Protein YciF (yciF), Escherichia coli

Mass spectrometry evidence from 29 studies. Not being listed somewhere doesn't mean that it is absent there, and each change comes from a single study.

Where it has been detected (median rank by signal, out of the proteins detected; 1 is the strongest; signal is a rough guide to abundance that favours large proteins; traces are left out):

  cultured cells (Escherichia coli with Escherichia phage hildybeyeler) | no. 700 of 2400 (1 study)
  biofilm | no. 680 of 2100 (2 studies, 430 to 930)
  cultured cells | no. 900 of 2000 (22 studies, middle half 740 to 1100)

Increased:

  aerobic vs anaerobic growth, wild type, in Escherichia coli K-12 MG1655 cells grown in MOPS glucose minimal medium: 1.6× (n=3)
  5x rnpA49 amplification vs rnpA49 parent, both at 30 C, in Escherichia coli K-12 MG1655 cultures: 1.5× (n=2)
  5x rnpA49 amplification vs rnpA49 parent, both at 40 C, in Escherichia coli K-12 MG1655 cultures: 1.5× (n=2)
  argR deletion vs wild type, both in glucose, in Escherichia coli BW25113 cells grown in M9 minimal medium: 2.9× (n=3)
  argR deletion vs wild type, both in glucose plus L-arginine, in Escherichia coli BW25113 cells grown in M9 minimal medium: 5.5× (n=3)
  Resc4 expression vs natural metC expression, in soluble fraction of E. coli delta metC cells grown in minimal medium to stationary phase: quantified only in Resc4 soluble (n=3)

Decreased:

  TMN-selected variant TMN_2 vs parental strain, both water controls, in biofilms of Escherichia coli variant TMN_2 derived from strain Ec1655 vs biofilms of Escherichia coli strain Ec1655: 1.9× (n=4)
  hfq deletion vs wild type, in Escherichia coli K-12 MG1655 cells grown in Gutnick minimal medium and nitrogen-starved for 24 h: 3.8× (n=3)
  evolved K4Me2 vs K4e parental strain, during mevalonate production, in engineered formatotrophic Escherichia coli K4 strains carrying the mevalonate pathway plasmid: 12× (n=4)
  glucose plus casamino acids vs glucose only, strain LY177, in Escherichia coli cells grown in M9 minimal medium: 2.7× (n=3)
  0.5 mM IPTG vs no IPTG, phaB plasmid, in engineered E. coli strain MX203 cultures: 20× (n=3)

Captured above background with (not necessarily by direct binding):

  DXPS-ABP 1 adduct pull-down vs biotin control, in pull-downs from Escherichia coli MG1655 lysate with immobilized DXPS-ABP 1 adducts: 2.1× (n=3, technical repeats)

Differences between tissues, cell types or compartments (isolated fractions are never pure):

  outer membrane vesicles vs parent whole bacteria, in Escherichia coli cultured cells: quantified only in OMVs (n=3)